ZNF213 (Zinc finger protein 213), Homo sapiens [O14771]

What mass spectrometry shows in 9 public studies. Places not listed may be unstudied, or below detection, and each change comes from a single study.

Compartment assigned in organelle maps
  nucleus: NCI-H1975 cells, HEK293 cells
  high-density nucleosol, including ribosome: MCF7 cells

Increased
  3 nM carfilzomib (16 h) vs DMSO, in human OPM2 multiple myeloma cells: 2.3× (n=3)

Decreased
  abasic-modified miR-34a vs negative control siRNA, in human HEK293T cells: 1.3× (n=5)

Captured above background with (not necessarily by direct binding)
  FLAG-SCRIB pull-down vs control pull-down, in anti-FLAG pull-downs from human HEK293T cells: quantified only in SCRIB bait (n=9)
  AS25 monobody pull-down vs HA4 Y87A control monobody pull-down, in streptavidin pull-downs with biotinylated monobodies from human K562 cell lysate: quantified only in AS25 (n=3)

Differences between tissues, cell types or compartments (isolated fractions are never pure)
  nucleus vs cytosol, resting cells, in Homo sapiens CD4+ T cells: 2.6× higher (n=3)

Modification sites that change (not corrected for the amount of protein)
  S165 phosphorylation (O14771): 10% serum (10 min) vs untreated, in human BT-474 cells: 8.8× higher (n=4)
  S165 phosphorylation (O14771): 10% serum (10 min) vs untreated, in human cardiac myocytes (HCM) in culture: 42× higher (n=4)
  S165 phosphorylation (O14771): 10% serum (10 min) vs untreated, in human DLD-1 cells: 22× higher (n=4)
  S165 phosphorylation (O14771): 10% serum (10 min) vs untreated, in human ML-1 cells: 150× higher (n=4)